Tumor protein p63-regulated gene 1-like protein (TPRG1L), Bos taurus [Q32LJ4]

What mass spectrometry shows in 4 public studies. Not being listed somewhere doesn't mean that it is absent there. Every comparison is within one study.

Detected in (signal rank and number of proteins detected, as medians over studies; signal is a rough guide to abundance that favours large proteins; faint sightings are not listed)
* myoblasts — no. 1400 of 4800 (1 study)
* arcuate nucleus — no. 2000 of 4300 (1 study)
* kidney — no. 3200 of 5200 (1 study)

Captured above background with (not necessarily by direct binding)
* anti-alpha4s pull-down vs OX8 control antibody pull-down, in immunoprecipitates from bovine testis: 4.2-fold (n=4)